Fjoh_1430 (Carboxyl-terminal processing peptidase-1), Flavobacterium johnsoniae [A5FK03]

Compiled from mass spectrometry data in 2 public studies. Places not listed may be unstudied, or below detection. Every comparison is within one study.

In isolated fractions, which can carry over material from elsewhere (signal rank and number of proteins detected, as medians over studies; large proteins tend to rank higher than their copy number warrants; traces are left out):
cultured cells, soluble fraction — rank 200 of 2400 (1 study)
cultured cells, culture medium — rank 170 of 1200 (1 study)
cultured cells, membranes — rank 230 of 1700 (2 studies, 91 to 370)